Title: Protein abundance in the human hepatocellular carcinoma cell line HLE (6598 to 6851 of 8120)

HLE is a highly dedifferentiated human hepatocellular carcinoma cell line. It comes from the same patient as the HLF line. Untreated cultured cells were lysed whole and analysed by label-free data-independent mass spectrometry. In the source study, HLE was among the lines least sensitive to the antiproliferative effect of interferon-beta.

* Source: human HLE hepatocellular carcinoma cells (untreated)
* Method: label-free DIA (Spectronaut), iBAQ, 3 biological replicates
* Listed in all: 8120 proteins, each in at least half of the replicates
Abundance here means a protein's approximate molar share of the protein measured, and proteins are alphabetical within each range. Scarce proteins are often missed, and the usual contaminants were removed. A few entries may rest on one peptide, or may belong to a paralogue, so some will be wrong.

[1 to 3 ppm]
* ACSF3 Malonate--CoA ligase ACSF3, mitochondrial [Q4G176]
* ADCY9 Adenylate cyclase type 9 [O60503]
* AKIRIN2 Akirin-2 [Q53H80]
* ALG8 Dolichyl pyrophosphate Glc1Man9GlcNAc2 alpha-1,3-glucosyltransferase [Q9BVK2]
* ALS2 Alsin [Q96Q42]
* ARHGEF16 Rho guanine nucleotide exchange factor 16 [Q5VV41]
* ARID3B AT-rich interactive domain-containing protein 3B [Q8IVW6]
* ARID5B AT-rich interactive domain-containing protein 5B [Q14865]
* BBX HMG box transcription factor BBX [Q8WY36]
* BCAS3 BCAS3 microtubule associated cell migration factor [Q9H6U6]
* BEND3 BEN domain-containing protein 3 [Q5T5X7]
* BIRC3 Baculoviral IAP repeat-containing protein 3 [Q13489]
* BRD1 Bromodomain-containing protein 1 [O95696]
* BRD9 Bromodomain-containing protein 9 [Q9H8M2]
* C3orf33 Protein C3orf33 [Q6P1S2]
* C4BPA C4b-binding protein alpha chain [P04003]
* CACNB3 Voltage-dependent L-type calcium channel subunit beta-3 [P54284]
* CAMKMT Calmodulin-lysine N-methyltransferase [Q7Z624]
* CBLB E3 ubiquitin-protein ligase CBL-B [Q13191]
* CCDC85C Coiled-coil domain-containing protein 85C [A6NKD9]
* CD274 Programmed cell death 1 ligand 1 [Q9NZQ7]
* CENPN Centromere protein N [Q96H22]
* CHD2 Chromodomain-helicase-DNA-binding protein 2 [O14647]
* CHST3 Carbohydrate sulfotransferase 3 [Q7LGC8]
* CLK2 Dual specificity protein kinase CLK2 [P49760]
* CMTM7 CKLF-like MARVEL transmembrane domain-containing protein 7 [Q96FZ5]
* COX16 Cytochrome c oxidase assembly protein COX16 homolog, mitochondrial [Q9P0S2]
* CREG2 Protein CREG2 [Q8IUH2]
* CRTC3 CREB-regulated transcription coactivator 3 [Q6UUV7]
* DDX11 ATP-dependent DNA helicase DDX11 [Q96FC9]
* DENND2B DENN domain-containing protein 2B [P78524]
* DENND5B DENN domain-containing protein 5B [Q6ZUT9]
* DMXL1 DmX-like protein 1 [Q9Y485]
* DNA2 DNA replication ATP-dependent helicase/nuclease DNA2 [P51530]
* DNMT3A DNA (cytosine-5)-methyltransferase 3A [Q9Y6K1]
* DYNC2LI1 Cytoplasmic dynein 2 light intermediate chain 1 [Q8TCX1]
* DYNLT2B Dynein light chain Tctex-type protein 2B [Q8WW35]
* EAPP E2F-associated phosphoprotein [Q56P03]
* EPB41L5 Band 4.1-like protein 5 [Q9HCM4]
* EVI5 Ecotropic viral integration site 5 protein homolog [O60447]
* FAS Tumor necrosis factor receptor superfamily member 6 [P25445]
* FBXL8 F-box/LRR-repeat protein 8 [Q96CD0]
* FBXO21 F-box only protein 21 [O94952]
* FBXW9 F-box/WD repeat-containing protein 9 [Q5XUX1]
* FGD4 FYVE, RhoGEF and PH domain-containing protein 4 [Q96M96]
* FMO5 Flavin-containing monooxygenase 5 [P49326]
* GALNT4 Polypeptide N-acetylgalactosaminyltransferase 4 [Q8N4A0]
* GEN1 Flap endonuclease GEN homolog 1 [Q17RS7]
* GPR39 G-protein coupled receptor 39 [O43194]
* GPRIN1 G protein-regulated inducer of neurite outgrowth 1 [Q7Z2K8]
* GTPBP3 5-taurinomethyluridine-[tRNA] synthase subunit GTPB3, mitochondrial [Q969Y2]
* HGFAC Hepatocyte growth factor activator serine protease [Q04756]
* HIRA Protein HIRA [P54198]
* HIVEP3 Transcription factor HIVEP3 [Q5T1R4]
* IBTK Inhibitor of Bruton tyrosine kinase [Q9P2D0]
* IFT122 Intraflagellar transport protein 122 homolog [Q9HBG6]
* IFT56 Intraflagellar transport protein 56 [A0AVF1]
* IFT88 Intraflagellar transport protein 88 homolog [Q13099]
* INPP4A Inositol polyphosphate-4-phosphatase type I A [Q96PE3]
* ITGB4 Integrin beta-4 [P16144]
* JMJD4 2-oxoglutarate and iron-dependent oxygenase JMJD4 [Q9H9V9]
* KCTD12 BTB/POZ domain-containing protein KCTD12 [Q96CX2]
* KDM3A Lysine-specific demethylase 3A [Q9Y4C1]
* KIAA0319L Dyslexia-associated protein KIAA0319-like protein [Q8IZA0]
* KMT2B Histone-lysine N-methyltransferase 2B [Q9UMN6]
* LIG4 DNA ligase 4 [P49917]
* LIN54 Protein lin-54 homolog [Q6MZP7]
* LOX Protein-lysine 6-oxidase [P28300]
* LRP1 Prolow-density lipoprotein receptor-related protein 1 [Q07954]
* MADD MAP kinase-activating death domain protein [Q8WXG6]
* MANEA Glycoprotein endo-alpha-1,2-mannosidase [Q5SRI9]
* MAP3K4 Mitogen-activated protein kinase kinase kinase 4 [Q9Y6R4]
* MAPK12 Mitogen-activated protein kinase 12 [P53778]
* MATN2 Matrilin-2 [O00339]
* MBIP MAP3K12-binding inhibitory protein 1 [Q9NS73]
* MCAM Cell surface glycoprotein MUC18 [P43121]
* MCRS1 Microspherule protein 1 [Q96EZ8]
* MED28 Mediator of RNA polymerase II transcription subunit 28 [Q9H204]
* MGAT5 Alpha-1,6-mannosylglycoprotein 6-beta-N-acetylglucosaminyltransferase A [Q09328]
* MIGA1 Mitoguardin 1 [Q8NAN2]
* MMAA Methylmalonic aciduria type A protein, mitochondrial [Q8IVH4]
* MOSPD1 Motile sperm domain-containing protein 1 [Q9UJG1]
* MSRB2 Methionine-R-sulfoxide reductase B2, mitochondrial [Q9Y3D2]
* MTF2 Metal-response element-binding transcription factor 2 [Q9Y483]
* MYO19 Unconventional myosin-XIX [Q96H55]
* MYO5C Unconventional myosin-Vc [Q9NQX4]
* N4BP2 NEDD4-binding protein 2 [Q86UW6]
* NDRG2 Protein NDRG2 [Q9UN36]
* NDUFAF8 NADH dehydrogenase [ubiquinone] 1 alpha subcomplex assembly factor 8 [A1L188]
* NRG1 Pro-neuregulin-1, membrane-bound isoform [Q02297]
* NRGN Neurogranin [Q92686]
* NUFIP1 FMR1-interacting protein NUFIP1 [Q9UHK0]
* ORAI1 Calcium release-activated calcium channel protein 1 [Q96D31]
* PASK PAS domain-containing serine/threonine-protein kinase [Q96RG2]
* PCDH9 Protocadherin-9 [Q9HC56]
* PEX1 Peroxisomal ATPase PEX1 [O43933]
* PJA2 E3 ubiquitin-protein ligase Praja-2 [O43164]
* PLAUR Urokinase plasminogen activator surface receptor [Q03405]
* POC5 Centrosomal protein POC5 [Q8NA72]
* POGK Pogo transposable element with KRAB domain [Q9P215]
* PPP1R3D Protein phosphatase 1 regulatory subunit 3D [O95685]
* PRKD1 Serine/threonine-protein kinase D1 [Q15139]
* PSD3 PH and SEC7 domain-containing protein 3 [Q9NYI0]
* PTGES Prostaglandin E synthase [O14684]
* RAB27B Ras-related protein Rab-27B [O00194]
* RAD9A Cell cycle checkpoint control protein RAD9A [Q99638]
* RAPGEF2 Rap guanine nucleotide exchange factor 2 [Q9Y4G8]
* REPIN1 DNA-binding protein REPIN1 [Q9BWE0]
* RNF123 E3 ubiquitin-protein ligase RNF123 [Q5XPI4]
* RNF141 RING finger protein 141 [Q8WVD5]
* RPUSD4 Pseudouridylate synthase RPUSD4, mitochondrial [Q96CM3]
* SASH1 SAM and SH3 domain-containing protein 1 [O94885]
* SESN2 Sestrin-2 [P58004]
* SETMAR Histone-lysine N-methyltransferase SETMAR [Q53H47]
* SH3BGRL2 SH3 domain-binding glutamic acid-rich-like protein 2 [Q9UJC5]
* SH3BP5L SH3 domain-binding protein 5-like [Q7L8J4]
* SLC17A5 Sialin [Q9NRA2]
* SLC18B1 MFS-type transporter SLC18B1 [Q6NT16]
* SLC20A1 Sodium-dependent phosphate transporter 1 [Q8WUM9]
* SLC25A28 Mitoferrin-2 [Q96A46]
* SLC67A1 Solute carrier family 67 member A1 [Q96BI1]
* SLFN5 Schlafen family member 5 [Q08AF3]
* SMYD2 N-lysine methyltransferase SMYD2 [Q9NRG4]
* SNED1 Sushi, nidogen and EGF-like domain-containing protein 1 [Q8TER0]
* SNX14 Sorting nexin-14 [Q9Y5W7]
* SOX9 Transcription factor SOX-9 [P48436]
* SUPT20H Transcription factor SPT20 homolog [Q8NEM7]
* TBC1D2 TBC1 domain family member 2A [Q9BYX2]
* TBC1D4 TBC1 domain family member 4 [O60343]
* THBS2 Thrombospondin-2 [P35442]
* TLE3 Transducin-like enhancer protein 3 [Q04726]
* TLK1 Serine/threonine-protein kinase tousled-like 1 [Q9UKI8]
* TMCO5A Transmembrane and coiled-coil domain-containing protein 5A [Q8N6Q1]
* TMED3 Transmembrane emp24 domain-containing protein 3 [Q9Y3Q3]
* TMEM131 Transmembrane protein 131 [Q92545]
* TMEM59 Transmembrane protein 59 [Q9BXS4]
* TOR2A Torsin-2A [Q5JU69]
* TPBG Trophoblast glycoprotein [Q13641]
* TRAF3IP2 E3 ubiquitin ligase TRAF3IP2 [O43734]
* TRIP6 Thyroid receptor-interacting protein 6 [Q15654]
* TSKU Tsukushi [Q8WUA8]
* TTC12 Tetratricopeptide repeat protein 12 [Q9H892]
* TUBB8 Tubulin beta-8 chain [Q3ZCM7]
* TUSC1 Tumor suppressor candidate gene 1 protein [Q2TAM9]
* TUT7 Terminal uridylyltransferase 7 [Q5VYS8]
* ULK1 Serine/threonine-protein kinase ULK1 [O75385]
* USP54 Ubiquitin carboxyl-terminal hydrolase 54 [Q70EL1]
* UVSSA UV-stimulated scaffold protein A [Q2YD98]
* VAMP4 Vesicle-associated membrane protein 4 [O75379]
* XYLT2 Xylosyltransferase 2 [Q9H1B5]
* YAE1 Protein YAE1 homolog [Q9NRH1]
* ZFYVE1 Zinc finger FYVE domain-containing protein 1 [Q9HBF4]
* ZMYM2 Zinc finger MYM-type protein 2 [Q9UBW7]
* ZNF292 Zinc finger protein 292 [O60281]
* ZNF362 Zinc finger protein 362 [Q5T0B9]
* ZNF766 Zinc finger protein 766 [Q5HY98]

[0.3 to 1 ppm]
* ABCC2 ATP-binding cassette sub-family C member 2 [Q92887]
* ABITRAM Protein Abitram [Q9NX38]
* AFAP1L1 Actin filament-associated protein 1-like 1 [Q8TED9]
* ANKRD16 Ankyrin repeat domain-containing protein 16 [Q6P6B7]
* ANKRD50 Ankyrin repeat domain-containing protein 50 [Q9ULJ7]
* APOBEC3B DNA dC->dU-editing enzyme APOBEC-3B [Q9UH17]
* ARHGEF35 Rho guanine nucleotide exchange factor 35 [A5YM69]
* ATAD5 ATPase family AAA domain-containing protein 5 [Q96QE3]
* ATG2B Autophagy-related protein 2 homolog B [Q96BY7]
* ATP7A Copper-transporting ATPase 1 [Q04656]
* BCHE Cholinesterase [P06276]
* CCND3 G1/S-specific cyclin-D3 [P30281]
* CCNL1 Cyclin-L1 [Q9UK58]
* CCNL2 Cyclin-L2 [Q96S94]
* COL5A1 Collagen alpha-1(V) chain [P20908]
* CRIM1 Cysteine-rich motor neuron 1 protein [Q9NZV1]
* CTSE Cathepsin E [P14091]
* DENND5A DENN domain-containing protein 5A [Q6IQ26]
* DNAJC6 Auxilin [O75061]
* EEF1AKMT1 EEF1A lysine methyltransferase 1 [Q8WVE0]
* ERBB3 Receptor tyrosine-protein kinase erbB-3 [P21860]
* FAM184A Protein FAM184A [Q8NB25]
* FARP2 FERM, ARHGEF and pleckstrin domain-containing protein 2 [O94887]
* FGD6 FYVE, RhoGEF and PH domain-containing protein 6 [Q6ZV73]
* FOXJ3 Forkhead box protein J3 [Q9UPW0]
* GRB10 Growth factor receptor-bound protein 10 [Q13322]
* HSPG2 Basement membrane-specific heparan sulfate proteoglycan core protein [P98160]
* ICA1 Islet cell autoantigen 1 [Q05084]
* IFT57 Intraflagellar transport protein 57 homolog [Q9NWB7]
* INPP5D Phosphatidylinositol 3,4,5-trisphosphate 5-phosphatase 1 [Q92835]
* IQGAP2 Ras GTPase-activating-like protein IQGAP2 [Q13576]
* ITPKC Inositol-trisphosphate 3-kinase C [Q96DU7]
* JTB Protein JTB [O76095]
* LATS1 Serine/threonine-protein kinase LATS1 [O95835]
* LLGL2 LLGL scribble cell polarity complex component 2 [Q6P1M3]
* LPIN2 Phosphatidate phosphatase LPIN2 [Q92539]
* MAN2B2 Epididymis-specific alpha-mannosidase [Q9Y2E5]
* MAP7D2 MAP7 domain-containing protein 2 [Q96T17]
* MARK1 Serine/threonine-protein kinase MARK1 [Q9P0L2]
* MELK Maternal embryonic leucine zipper kinase [Q14680]
* MRS2 Magnesium transporter MRS2 homolog, mitochondrial [Q9HD23]
* MT-ND2 NADH-ubiquinone oxidoreductase chain 2 [P03891]
* MT-ND5 NADH-ubiquinone oxidoreductase chain 5 [P03915]
* MTO1 5-taurinomethyluridine-[tRNA] synthase subunit MTO1, mitochondrial [Q9Y2Z2]
* NCOA6 Nuclear receptor coactivator 6 [Q14686]
* NEK1 Serine/threonine-protein kinase Nek1 [Q96PY6]
* NTAQ1 Protein N-terminal glutamine amidohydrolase [Q96HA8]
* OTUD3 OTU domain-containing protein 3 [Q5T2D3]
* PARS2 Probable proline--tRNA ligase, mitochondrial [Q7L3T8]
* PBLD Phenazine biosynthesis-like domain-containing protein [P30039]
* PDGFRB Platelet-derived growth factor receptor beta [P09619]
* PEX7 Peroxisomal targeting signal 2 receptor [O00628]
* PIAS1 E3 SUMO-protein ligase PIAS1 [O75925]
* PLCD3 1-phosphatidylinositol 4,5-bisphosphate phosphodiesterase delta-3 [Q8N3E9]
* PLCH1 1-phosphatidylinositol 4,5-bisphosphate phosphodiesterase eta-1 [Q4KWH8]
* PNKD Probable thioesterase PNKD [Q8N490]
* POLG2 DNA polymerase subunit gamma-2 [Q9UHN1]
* POMGNT2 Protein O-linked-mannose beta-1,4-N-acetylglucosaminyltransferase 2 [Q8NAT1]
* PPM1M Protein phosphatase 1M [Q96MI6]
* PPP1R16A Protein phosphatase 1 regulatory subunit 16A [Q96I34]
* PPP1R37 Protein phosphatase 1 regulatory subunit 37 [O75864]
* PRELID3B PRELI domain containing protein 3B [Q9Y3B1]
* PRR12 Proline-rich protein 12 [Q9ULL5]
* RAVER2 Ribonucleoprotein PTB-binding 2 [Q9HCJ3]
* RB1CC1 RB1-inducible coiled-coil protein 1 [Q8TDY2]
* RECQL4 ATP-dependent DNA helicase Q4 [O94761]
* RFLNA Refilin-A [Q6ZTI6]
* RNF167 E3 ubiquitin-protein ligase RNF167 [Q9H6Y7]
* SALL4 Sal-like protein 4 [Q9UJQ4]
* SARAF Store-operated calcium entry-associated regulatory factor [Q96BY9]
* SCYL3 Protein-associating with the carboxyl-terminal domain of ezrin [Q8IZE3]
* SELENOM Selenoprotein M [Q8WWX9]
* SETD2 Histone-lysine N-methyltransferase SETD2 [Q9BYW2]
* SGCB Beta-sarcoglycan [Q16585]
* SH2D5 SH2 domain-containing protein 5 [Q6ZV89]
* SLC11A2 Natural resistance-associated macrophage protein 2 [P49281]
* SLC46A1 Proton-coupled folate transporter [Q96NT5]
* SLC4A4 Electrogenic sodium bicarbonate cotransporter 1 [Q9Y6R1]
* SLC6A6 Sodium- and chloride-dependent taurine transporter [P31641]
* SLX4 Structure-specific endonuclease subunit SLX4 [Q8IY92]
* SNCG Gamma-synuclein [O76070]
* SNX16 Sorting nexin-16 [P57768]
* SNX19 Sorting nexin-19 [Q92543]
* SRSF8 Serine/arginine-rich splicing factor 8 [Q9BRL6]
* STK11 Serine/threonine-protein kinase STK11 [Q15831]
* STRADA STE20-related kinase adapter protein alpha [Q7RTN6]
* SULT1C2 Sulfotransferase 1C2 [O00338]
* TAPBPL Tapasin-related protein [Q9BX59]
* TECPR2 Tectonin beta-propeller repeat-containing protein 2 [O15040]
* TKTL2 Transketolase-like protein 2 [Q9H0I9]
* TMEM259 Membralin [Q4ZIN3]
* TTF1 Transcription termination factor 1 [Q15361]
* UBR3 E3 ubiquitin-protein ligase UBR3 [Q6ZT12]
* USP40 Ubiquitin carboxyl-terminal hydrolase 40 [Q9NVE5]
* VCPKMT Protein N-lysine methyltransferase METTL21D [Q9H867]
* WIPI1 WD repeat domain phosphoinositide-interacting protein 1 [Q5MNZ9]
* YEATS2 YEATS domain-containing protein 2 [Q9ULM3]
* ZNHIT3 Zinc finger HIT domain-containing protein 3 [Q15649]